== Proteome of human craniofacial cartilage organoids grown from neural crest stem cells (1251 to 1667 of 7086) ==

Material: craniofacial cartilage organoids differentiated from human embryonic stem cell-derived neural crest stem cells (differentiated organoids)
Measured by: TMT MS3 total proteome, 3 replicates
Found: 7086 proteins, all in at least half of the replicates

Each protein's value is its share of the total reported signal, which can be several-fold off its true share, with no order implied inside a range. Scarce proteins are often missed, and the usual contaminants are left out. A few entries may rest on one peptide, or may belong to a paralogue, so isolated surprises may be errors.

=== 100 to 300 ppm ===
Palmitoyl-protein thioesterase ABHD10, mitochondrial (ABHD10); Active breakpoint cluster region-related protein (ABR); Complex I assembly factor ACAD9, mitochondrial (ACAD9); Cytoplasmic aconitate hydratase (ACO1); Lysosomal acid phosphatase (ACP2); Long-chain-fatty-acid--CoA ligase 1 (ACSL1); Acetyl-coenzyme A synthetase, cytoplasmic (ACSS2); Disintegrin and metalloproteinase domain-containing protein 10 (ADAM10); Disintegrin and metalloproteinase domain-containing protein 9 (ADAM9); Adhesion G-protein coupled receptor G1 (ADGRG1); 1-acyl-sn-glycerol-3-phosphate acyltransferase alpha (AGPAT1); 1-acyl-sn-glycerol-3-phosphate acyltransferase delta (AGPAT4); Adenylate kinase 4, mitochondrial (AK4); RAC-beta serine/threonine-protein kinase (AKT2); GDP-Man:Man(3)GlcNAc(2)-PP-Dol alpha-1,2-mannosyltransferase (ALG11); Ankyrin repeat and MYND domain-containing protein 2 (ANKMY2); Anosmin-1 (ANOS1); Annexin A4 (ANXA4); Annexin A7 (ANXA7); AP-2 complex subunit alpha-2 (AP2A2); AP-2 complex subunit mu (AP2M1); AP-3 complex subunit beta-1 (AP3B1); AP-3 complex subunit mu-1 (AP3M1); Arfaptin-1 (ARFIP1); Rho GTPase-activating protein 21 (ARHGAP21); Rho GTPase-activating protein 35 (ARHGAP35); Actin-related protein 2/3 complex subunit 1A (ARPC1A); Arsenite methyltransferase (AS3MT); Acid ceramidase (ASAH1); Outer mitochondrial transmembrane helix translocase (ATAD1).
Calcium-transporting ATPase type 2C member 1 (ATP2C1); ATP synthase F(0) complex subunit g, mitochondrial (ATP5MG); V-type proton ATPase subunit E 1 (ATP6V1E1); Ataxin-10 (ATXN10); Branched-chain-amino-acid aminotransferase, mitochondrial (BCAT2); Dehydrogenase/reductase SDR family member 6 (BDH2); Seipin (BSCL2); Voltage-dependent calcium channel subunit alpha-2/delta-1 (CACNA2D1); Soluble calcium-activated nucleotidase 1 (CANT1); F-actin-capping protein subunit alpha-1 (CAPZA1); Caspase recruitment domain-containing protein 11 (CARD11); Histone-arginine methyltransferase CARM1 (CARM1); Peripheral plasma membrane protein CASK (CASK); Carbonyl reductase [NADPH] 1 (CBR1); PAT complex subunit CCDC47 (CCDC47); Copper chaperone for superoxide dismutase (CCS); Cadherin-11 (CDH11); Cyclin-dependent kinase 5 (CDK5); CCAAT/enhancer-binding protein zeta (CEBPZ); Cell migration-inducing and hyaluronan-binding protein (CEMIP); Chromodomain-helicase-DNA-binding protein 2 (CHD2); Charged multivesicular body protein 1a (CHMP1A); Charged multivesicular body protein 1b (CHMP1B); Chordin-like protein 1 (CHRDL1); Cartilage intermediate layer protein 2 (CILP2); ATP-dependent Clp protease proteolytic subunit, mitochondrial (CLPP); Calsyntenin-1 (CLSTN1); Calsyntenin-2 (CLSTN2); Conserved oligomeric Golgi complex subunit 1 (COG1); Conserved oligomeric Golgi complex subunit 2 (COG2).
Conserved oligomeric Golgi complex subunit 4 (COG4); Conserved oligomeric Golgi complex subunit 5 (COG5); Collagen alpha-1(XV) chain (COL15A1); Collagen alpha-1(XVIII) chain (COL18A1); COMM domain-containing protein 3 (COMMD3); COP9 signalosome complex subunit 6 (COPS6); Cytochrome c oxidase subunit 5A, mitochondrial (COX5A); Carboxypeptidase E (CPE); Carbamoyl-phosphate synthase [ammonia], mitochondrial (CPS1); Probable carboxypeptidase X1 (CPXM1); Cellular retinoic acid-binding protein 1 (CRABP1); Protein disulfide isomerase CRELD1 (CRELD1); Protein disulfide isomerase CRELD2 (CRELD2); Quinone oxidoreductase-like protein 1 (CRYZL1); Casein kinase II subunit alpha (CSNK2A1); Cystatin-C (CST3); Cystatin-B (CSTB); Transcriptional repressor CTCF (CTCF); Collagen triple helix repeat-containing protein 1 (CTHRC1); Catenin beta-1 (CTNNB1); CTP synthase 2 (CTPS2); Lysosomal protective protein (CTSA); Cullin-1 (CUL1); Cytochrome P450 1B1 (CYP1B1); Dystroglycan 1 (DAG1); Small ribosomal subunit protein mS29 (DAP3); Acyl-CoA-binding protein (DBI); Drebrin-like protein (DBNL); DDB1- and CUL4-associated factor 7 (DCAF7); ATP-dependent RNA helicase DDX18 (DDX18).
Probable ATP-dependent RNA helicase DDX46 (DDX46); Probable ATP-dependent RNA helicase DDX6 (DDX6); Protein DEK (DEK); D-glutamate cyclase, mitochondrial (DGLUCY); Dehydrogenase/reductase SDR family member 4 (DHRS4); Dehydrogenase/reductase SDR family member 7 (DHRS7); Divergent protein kinase domain 2A (DIPK2A); Dickkopf-related protein 1 (DKK1); DnaJ homolog subfamily C member 25 (DNAJC25); Dedicator of cytokinesis protein 1 (DOCK1); Dihydropyrimidine dehydrogenase [NADP(+)] (DPYD); Dynein light chain 1, cytoplasmic (DYNLL1); Elongation factor 1-beta (EEF1B2); Elongation factor-like GTPase 1 (EFL1); Translation initiation factor eIF2B subunit beta (EIF2B2); Eukaryotic translation initiation factor 3 subunit E (EIF3E); Eukaryotic translation initiation factor 3 subunit H (EIF3H); Eukaryotic translation initiation factor 3 subunit I (EIF3I); Eukaryotic translation initiation factor 3 subunit J (EIF3J); Eukaryotic initiation factor 4A-I (EIF4A1); ELAV-like protein 1 (ELAVL1); EPM2A-interacting protein 1 (EPM2AIP1); Epidermal growth factor receptor substrate 15 (EPS15); Electron transfer flavoprotein-ubiquinone oxidoreductase, mitochondrial (ETFDH); Persulfide dioxygenase ETHE1, mitochondrial (ETHE1); Exocyst complex component 2 (EXOC2); Exocyst complex component 6B (EXOC6B); Exocyst complex component 7 (EXOC7); Fatty acid-binding protein 5 (FABP5); Constitutive coactivator of PPAR-gamma-like protein 1 (FAM120A).
Constitutive coactivator of PPAR-gamma-like protein 2 (FAM120C); Protein FAM91A1 (FAM91A1); Protein FAM98B (FAM98B); FERM, ARHGEF and pleckstrin domain-containing protein 1 (FARP1); Farnesyl pyrophosphate synthase (FDPS); NADPH:adrenodoxin oxidoreductase, mitochondrial (FDXR); FK506-binding protein 15 (FKBP15); Peptidyl-prolyl cis-trans isomerase FKBP5 (FKBP5); Formin-like protein 2 (FMNL2); Plasma alpha-L-fucosidase (FUCA2); GDP-fucose protein O-fucosyltransferase 4 (FUT11); Cyclin-G-associated kinase (GAK); Galactokinase (GALK1); Neuromodulin (GAP43); Glycine amidinotransferase, mitochondrial (GATM); Glutamate--cysteine ligase regulatory subunit (GCLM); Gem-associated protein 5 (GEMIN5); GDP-L-fucose synthase (GFUS); Vitamin K-dependent gamma-carboxylase (GGCX); ARF GTPase-activating protein GIT2 (GIT2); Glia maturation factor beta (GMFB); Guanine nucleotide-binding protein subunit alpha-12 (GNA12); Golgi integral membrane protein 4 (GOLIM4); Golgi membrane protein 1 (GOLM1); Golgi phosphoprotein 3 (GOLPH3); Golgi-associated PDZ and coiled-coil motif-containing protein (GOPC); Neuronal membrane glycoprotein M6-b (GPM6B); COP9 signalosome complex subunit 1 (GPS1); GRIP1-associated protein 1 (GRIPAP1); Glycogen synthase kinase-3 alpha (GSK3A).
Glutathione synthetase (GSS); Glutathione S-transferase kappa 1 (GSTK1); Glutathione S-transferase Mu 1 (GSTM1); Guanylate kinase (GUK1); Glucoside xylosyltransferase 2 (GXYLT2); Histone H2A type 2-B (H2AC21); Hydroxyacyl-coenzyme A dehydrogenase, mitochondrial (HADH); Host cell factor 1 (HCFC1); Probable E3 ubiquitin-protein ligase HECTD4 (HECTD4); Probable E3 ubiquitin-protein ligase HERC4 (HERC4); Adenosine 5'-monophosphoramidase HINT2 (HINT2); Adenosine 5'-monophosphoramidase HINT3 (HINT3); Huntingtin-interacting protein 1 (HIP1); High mobility group nucleosome-binding domain-containing protein 4 (HMGN4); Heme oxygenase 1 (HMOX1); Heterogeneous nuclear ribonucleoprotein L (HNRNPL); Heparan sulfate 2-O-sulfotransferase 1 (HS2ST1); Heat shock 70 kDa protein 12A (HSPA12A); Isocitrate dehydrogenase [NAD] subunit beta, mitochondrial (IDH3B); Isocitrate dehydrogenase [NAD] subunit gamma, mitochondrial (IDH3G); Isopentenyl-diphosphate Delta-isomerase 1 (IDI1); Interferon-induced protein with tetratricopeptide repeats 5 (IFIT5); Pro-interleukin-16 (IL16); Inositol monophosphatase 1 (IMPA1); Phosphatidylinositol 3,4,5-trisphosphate 5-phosphatase 2 (INPPL1); Importin-9 (IPO9); ER lumen protein-retaining receptor 2 (KDELR2); 3-ketodihydrosphingosine reductase (KDSR); KH domain-containing, RNA-binding, signal transduction-associated protein 3 (KHDRBS3); KIF-binding protein (KIFBP).
Keratin, type II cytoskeletal 8 (KRT8); Laminin subunit beta-2 (LAMB2); Lysosome-associated membrane glycoprotein 2 (LAMP2); Ragulator complex protein LAMTOR1 (LAMTOR1); Glutathione S-transferase LANCL1 (LANCL1); La-related protein 7 (LARP7); Galectin-related protein (LGALSL); Lysophosphatidylcholine acyltransferase 1 (LPCAT1); Lysophospholipid acyltransferase 5 (LPCAT3); Leucine-rich repeat-containing protein 59 (LRRC59); Luc7-like protein 3 (LUC7L3); Dolichyl-diphosphooligosaccharide--protein glycosyltransferase subunit MAGT1 (MAGT1); Lysosomal alpha-mannosidase (MAN2B1); Beta-mannosidase (MANBA); Mesencephalic astrocyte-derived neurotrophic factor (MANF); Microtubule-associated protein 1S (MAP1S); Mitogen-activated protein kinase 1 (MAPK1); C-Jun-amino-terminal kinase-interacting protein 3 (MAPK8IP3); Matrilin-2 (MATN2); Methylcrotonoyl-CoA carboxylase beta chain, mitochondrial (MCCC2); Multiple coagulation factor deficiency protein 2 (MCFD2); Malignant T-cell-amplified sequence 1 (MCTS1); Mediator of RNA polymerase II transcription subunit 16 (MED16); Methionine aminopeptidase 1 (METAP1); Microfibril-associated glycoprotein 4 (MFAP4); Matrix Gla protein (MGP); Misshapen-like kinase 1 (MINK1); Mitochondrial intermediate peptidase (MIPEP); Large ribosomal subunit protein uL16m (MRPL16); Large ribosomal subunit protein mL37 (MRPL37).
Large ribosomal subunit protein mL40 (MRPL40); Large ribosomal subunit protein mL62 (MRPL58); Small ribosomal subunit protein mS27 (MRPS27); Small ribosomal subunit protein mS31 (MRPS31); Small ribosomal subunit protein mS35 (MRPS35); Small ribosomal subunit protein uS7m (MRPS7); Metastasis-associated protein MTA2 (MTA2); Mitochondrial carrier homolog 1 (MTCH1); Microsomal triglyceride transfer protein large subunit (MTTP); Matrix-remodeling-associated protein 7 (MXRA7); Myelin expression factor 2 (MYEF2); Myosin regulatory light chain 12B (MYL12B); Myosin light polypeptide 6 (MYL6); Myosin light chain 6B (MYL6B); N-alpha-acetyltransferase 35, NatC auxiliary subunit (NAA35); NAD kinase 2, mitochondrial (NADK2); NEDD8-activating enzyme E1 regulatory subunit (NAE1); N-acetylneuraminate-9-phosphate synthase (NANS); RNA cytidine acetyltransferase (NAT10); NADH dehydrogenase [ubiquinone] 1 alpha subcomplex subunit 9, mitochondrial (NDUFA9); NADH dehydrogenase [ubiquinone] 1 alpha subcomplex assembly factor 4 (NDUFAF4); NADH dehydrogenase [ubiquinone] iron-sulfur protein 3, mitochondrial (NDUFS3); NADH dehydrogenase [ubiquinone] iron-sulfur protein 7, mitochondrial (NDUFS7); Serine/threonine-protein kinase Nek6 (NEK6); Sialidase-1 (NEU1); Nuclear factor 1 X-type (NFIX); NHL repeat-containing protein 2 (NHLRC2); Protein Niban 1 (NIBAN1); MKI67 FHA domain-interacting nucleolar phosphoprotein (NIFK); Protein NipSnap homolog 2 (NIPSNAP2).
Nucleolar protein 3 (NOL3); Neurogenic locus notch homolog protein 3 (NOTCH3); RNA-binding protein Nova-2 (NOVA2); Nuclear protein localization protein 4 homolog (NPLOC4); Neuroplastin (NPTN); Nuclear receptor-binding protein 2 (NRBP2); RNA cytosine C(5)-methyltransferase NSUN2 (NSUN2); ADP-sugar pyrophosphatase (NUDT5); Nuclear pore complex protein Nup107 (NUP107); Nuclear pore complex protein Nup214 (NUP214); Nucleoporin Nup37 (NUP37); Nucleoporin p54 (NUP54); ADP-ribose glycohydrolase OARD1 (OARD1); UDP-N-acetylglucosamine--peptide N-acetylglucosaminyltransferase 110 kDa subunit (OGT); Obg-like ATPase 1 (OLA1); Olfactory receptor 1M1 (OR1M1); Serine/threonine-protein kinase OSR1 (OXSR1); Serine/threonine-protein kinase PAK 2 (PAK2); Protein PALS2 (PALS2); Peptidyl-glycine alpha-amidating monooxygenase (PAM); Bifunctional 3'-phosphoadenosine 5'-phosphosulfate synthase 1 (PAPSS1); Parkinson disease protein 7 (PARK7); Propionyl-CoA carboxylase beta chain, mitochondrial (PCCB); PDZ and LIM domain protein 5 (PDLIM5); 3-phosphoinositide-dependent protein kinase 1 (PDPK1); Protein pelota homolog (PELO); Peroxisomal membrane protein PEX14 (PEX14); Profilin-2 (PFN2); PHD finger protein 6 (PHF6); Phytanoyl-CoA dioxygenase, peroxisomal (PHYH).
Phosphatidylinositol 4-phosphate 3-kinase C2 domain-containing subunit alpha (PIK3C2A); Peptidyl-prolyl cis-trans isomerase NIMA-interacting 1 (PIN1); Type 1 phosphatidylinositol 4,5-bisphosphate 4-phosphatase (PIP4P1); Perilipin-2 (PLIN2); Protein PML (PML); Phosphomevalonate kinase (PMVK); Podocan (PODN); Protein O-glucosyltransferase 3 (POGLUT3); DNA-directed RNA polymerase II subunit RPB2 (POLR2B); Peptidyl-prolyl cis-trans isomerase H (PPIH); cAMP-dependent protein kinase type II-beta regulatory subunit (PRKAR2B); U4/U6 small nuclear ribonucleoprotein Prp31 (PRPF31); Protein PRRC1 (PRRC1); Proteasome subunit alpha type-4 (PSMA4); Proteasome subunit alpha type-5 (PSMA5); 26S proteasome regulatory subunit 10B (PSMC6); 26S proteasome non-ATPase regulatory subunit 10 (PSMD10); 26S proteasome non-ATPase regulatory subunit 4 (PSMD4); Small ribosomal subunit protein mS39 (PTCD3); Prostaglandin E synthase 3 (PTGES3); Inactive tyrosine-protein kinase 7 (PTK7); Tyrosine-protein phosphatase non-receptor type 11 (PTPN11); Tyrosine-protein phosphatase non-receptor type 9 (PTPN9); Pumilio homolog 1 (PUM1); Pumilio homolog 3 (PUM3); Periodic tryptophan protein 2 homolog (PWP2); Pyrroline-5-carboxylate reductase 1, mitochondrial (PYCR1); Ras-related protein Rab-10 (RAB10); Ras-related protein Rab-13 (RAB13); Ras-related protein Rab-23 (RAB23).
Ras-related protein Rab-3A (RAB3A); Ras-related protein Rab-6A (RAB6A); Geranylgeranyl transferase type-2 subunit alpha (RABGGTA); Retinoic acid receptor responder protein 2 (RARRES2); Ras association domain-containing protein 2 (RASSF2); RNA-binding protein 12B (RBM12B); RNA-binding protein 28 (RBM28); Protein RER1 (RER1); Replication factor C subunit 4 (RFC4); E3 ubiquitin-protein ligase RNF213 (RNF213); Protein XRP2 (RP2); Large ribosomal subunit protein uL11 (RPL12); Large ribosomal subunit protein uL22 (RPL17); Large ribosomal subunit protein uL14 (RPL23); Large ribosomal subunit protein eL24 (RPL24); Small ribosomal subunit protein uS17 (RPS11); Small ribosomal subunit protein uS11 (RPS14); Small COPII coat GTPase SAR1B (SAR1B); NAD(+) hydrolase SARM1 (SARM1); Serine--tRNA ligase, mitochondrial (SARS2); Secretory carrier-associated membrane protein 1 (SCAMP1); Secretogranin-2 (SCG2); Retinoid-inducible serine carboxypeptidase (SCPEP1); Syntenin-1 (SDCBP); Succinate dehydrogenase cytochrome b560 subunit, mitochondrial (SDHC); Signal peptidase complex catalytic subunit SEC11A (SEC11A); Protein SEC13 homolog (SEC13); Protein transport protein Sec23A (SEC23A); Protein transport protein Sec24A (SEC24A); Protein transport protein Sec61 subunit beta (SEC61B).
Serpin B6 (SERPINB6); Actin-histidine N-methyltransferase (SETD3); Secreted frizzled-related protein 1 (SFRP1); Delta-sarcoglycan (SGCD); Sphingosine-1-phosphate lyase 1 (SGPL1); N-sulphoglucosamine sulphohydrolase (SGSH); Adapter SH3BGRL (SH3BGRL); Endophilin-B2 (SH3GLB2); SH3 domain-containing kinase-binding protein 1 (SH3KBP1); SH3 and PX domain-containing protein 2A (SH3PXD2A); NAD-dependent protein deacetylase sirtuin-2 (SIRT2); Superkiller complex protein 8 (SKIC8); Mitochondrial carnitine/acylcarnitine carrier protein (SLC25A20); ADP/ATP translocase 4 (SLC25A31); Proton-coupled zinc antiporter SLC30A9, mitochondrial (SLC30A9); Zinc transporter SLC39A7 (SLC39A7); Choline transporter-like protein 2 (SLC44A2); Large neutral amino acids transporter small subunit 1 (SLC7A5); Schlafen family member 5 (SLFN5); U5 small nuclear ribonucleoprotein 40 kDa protein (SNRNP40); Sorting nexin-17 (SNX17); Sclerostin domain-containing protein 1 (SOSTDC1); C-Jun-amino-terminal kinase-interacting protein 4 (SPAG9); Signal peptidase complex subunit 1 (SPCS1); Signal peptidase complex subunit 3 (SPCS3); Maspardin (SPG21); Testican-1 (SPOCK1); Spondin-2 (SPON2); Sorcin (SRI); SRSF protein kinase 2 (SRPK2).
Serine racemase (SRR); Serrate RNA effector molecule homolog (SRRT); Serine/arginine-rich splicing factor 1 (SRSF1); Serine/arginine-rich splicing factor 11 (SRSF11); Serine/arginine-rich splicing factor 2 (SRSF2); Serine/threonine-protein kinase 3 (STK3); Dolichyl-diphosphooligosaccharide--protein glycosyltransferase subunit STT3B (STT3B); Syntaxin-binding protein 1 (STXBP1); Protein SGT1 homolog (SUGT1); SUN domain-containing protein 2 (SUN2); Transcription elongation factor SPT5 (SUPT5H); Surfeit locus protein 4 (SURF4); Symplekin (SYMPK); Synaptojanin-1 (SYNJ1); TBC1 domain family member 24 (TBC1D24); TBC1 domain family member 9B (TBC1D9B); Tubulin-specific chaperone E (TBCE); Transducin beta-like protein 3 (TBL3); Alpha-globin transcription factor CP2 (TFCP2); THO complex subunit 3 (THOC3); THUMP domain-containing protein 1 (THUMPD1); Transmembrane 9 superfamily member 2 (TM9SF2); Putative divalent cation/proton antiporter TMEM165 (TMEM165); Transmembrane protein 33 (TMEM33); Thioredoxin-related transmembrane protein 1 (TMX1); Thioredoxin-related transmembrane protein 2 (TMX2); Tenomodulin (TNMD); Trafficking protein particle complex subunit 8 (TRAPPC8); Thyroid receptor-interacting protein 11 (TRIP11); Hamartin (TSC1).
Tumor susceptibility gene 101 protein (TSG101); Tetraspanin-6 (TSPAN6); Gamma-tubulin complex component 2 (TUBGCP2); Thioredoxin (TXN); Thioredoxin-like protein 1 (TXNL1); SUMO-activating enzyme subunit 2 (UBA2); Ubiquitin-like modifier-activating enzyme 5 (UBA5); Ubiquitin-conjugating enzyme E2 N (UBE2N); Protein unc-45 homolog A (UNC45A); Uridine phosphorylase 1 (UPP1); Cytochrome b-c1 complex subunit 7 (UQCRB); Ubiquitin carboxyl-terminal hydrolase 47 (USP47); Probable U3 small nucleolar RNA-associated protein 11 (UTP11); Vacuolar protein sorting-associated protein 33B (VPS33B); Vacuolar protein sorting-associated protein 45 (VPS45); Vacuolar protein sorting-associated protein 51 homolog (VPS51); WASH complex subunit 2A (WASHC2A); WD repeat-containing protein 18 (WDR18); WD repeat-containing protein 3 (WDR3); Wolframin (WFS1); Tyrosine--tRNA ligase, mitochondrial (YARS2); Protein YIF1A (YIF1A); 14-3-3 protein beta/alpha (YWHAB); Zinc finger C2HC domain-containing protein 1A (ZC2HC1A); Zinc finger CCCH domain-containing protein 7A (ZC3H7A); Zinc finger FYVE domain-containing protein 21 (ZFYVE21); Centromere/kinetochore protein zw10 homolog (ZW10).